## ADP ribosylation factor GTPase activating protein 1 (ARFGAP1) in Macaca fascicularis

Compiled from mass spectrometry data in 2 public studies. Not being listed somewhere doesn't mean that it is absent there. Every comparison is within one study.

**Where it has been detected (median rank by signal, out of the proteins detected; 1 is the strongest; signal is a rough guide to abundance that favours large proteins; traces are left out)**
cerebral cortex: rank 1200 of 5300 (1 study)
spinal cord: rank 3300 of 5200 (1 study)

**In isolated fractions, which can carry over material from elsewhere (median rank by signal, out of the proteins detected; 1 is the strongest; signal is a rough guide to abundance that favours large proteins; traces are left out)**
cerebral cortex, synaptosomes: rank 810 of 7900 (1 study)